## Mus musculus Tmem134, Transmembrane protein 134

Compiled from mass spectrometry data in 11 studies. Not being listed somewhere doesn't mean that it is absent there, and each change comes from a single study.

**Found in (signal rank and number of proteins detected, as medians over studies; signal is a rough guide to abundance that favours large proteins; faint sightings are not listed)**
  T-cell blasts; no. 1600 of 4100 (1 study)

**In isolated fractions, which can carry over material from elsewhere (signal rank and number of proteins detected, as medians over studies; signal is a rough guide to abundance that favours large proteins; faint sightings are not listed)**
  T-cell blasts, T-cell immunological synaptosomes; no. 610 of 3300 (1 study)

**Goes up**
  splenic follicular B cells from mice, sorted and activated in culture with anti-IgM and IL-4 for 24 h | Myc knockout vs control | 2-fold (n=3)
  splenic CD23+ B cells from mice, purified and stimulated in vitro | TLR9 ligand added vs none, in wild-type B cells stimulated with anti-IgM and anti-CD40 | 1.3-fold (n=4)
  primary CD4+ T cells from mice transduced with an empty vector | CD3/CD28 activation for 24 h vs non-stimulated, empty vector | 1.8-fold (n=4)
  primary CD4+ T cells from mice transduced with an empty vector | CD3/CD28 activation for 48 h vs non-stimulated, empty vector | 1.9-fold (n=4)
  EpCAM+ colonic epithelial cells sorted from distal colon of C57BL/6 mice | wild-type C. rodentium-attached cells (6 dpi) vs uninfected | 1.7-fold (n=3)
  EpCAM+ colonic epithelial cells sorted from distal colon of C57BL/6 mice | CRM12 C. rodentium-attached cells (6 dpi) vs uninfected | 2-fold (n=3)
  livers of adult female mice after 24 h fasting | hepatocyte Tsc1 knockout with RagA GTP vs wild type | 1.3-fold (n=4)

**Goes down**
  primary B cells from mouse lymph nodes, activated in culture | LPS + IL-4 stimulation vs naive | 6.9-fold (n=3)
  CD19+ B cells sorted from lymph nodes of adult C57BL/6 mice | LPS and IL-4 (24 h) vs naive | 2-fold (n=3)
  B cells purified from lymph nodes of adult C57BL/6 mice | anti-IgM (40 h) vs naive | 8.7-fold (n=3)
  B cells purified from lymph nodes of adult C57BL/6 mice | anti-IgM + anti-CD40 (40 h) vs naive | 11-fold (n=3)
  B cells purified from lymph nodes of adult C57BL/6 mice | anti-IgM + anti-CD40 + IL-4 (40 h) vs naive | 14-fold (n=3)
  CD8+ T cells from wild-type mice | CD3/CD28 stimulation for 48 h vs not stimulated, Foxk1 knockout | 1.9-fold (n=4)
  liver of male C57BL/6 mice | CCl4 vs olive oil control | 1.3-fold (n=3)

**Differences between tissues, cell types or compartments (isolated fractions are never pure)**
  Mus musculus T-cell blasts | TIS vs parental cell lysate | 6.4-fold higher (n=3)
  Mus musculus T-cell blasts | exosomes vs parental cell lysate | 2.1-fold lower (n=3)
  Mus musculus T-cell blasts | exosomes vs parental cell lysate | 2.4-fold higher (n=3)

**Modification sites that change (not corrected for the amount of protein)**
  S70 phosphorylation (Q8R0J4): 3T3-L1 adipocytes differentiated in culture from fibroblasts | BCNU and auranofin (2 h) vs untreated, both stimulated with insulin | 1.7-fold higher (n=4)
  S70 phosphorylation (Q8R0J4): mouse 3T3-L1 adipocytes differentiated in culture | insulin (100 nM, 10 min) vs no insulin, in control cells | 1.8-fold higher (n=6)
  S70 phosphorylation (Q8R0J4): mouse 3T3-L1 adipocytes differentiated in culture | insulin (100 nM, 10 min) vs no insulin, in dexamethasone-treated cells | 2.3-fold higher (n=4)
  S70 phosphorylation (Q8R0J4): mouse 3T3-L1 adipocytes differentiated in culture | insulin (100 nM, 10 min) vs no insulin, in MPQ-treated cells | 2.1-fold higher (n=4)
  S70 phosphorylation (Q8R0J4): mouse 3T3-L1 adipocytes differentiated in culture | chronic insulin vs untreated, both insulin-stimulated | 2-fold lower (n=4)
  Y57 phosphotyrosine (Q8R0J4): mouse NMuMG mammary epithelial cells stably expressing the indicated construct | Fgfr2 lacking exon 18 vs full-length Fgfr2 | 2-fold lower (n=3)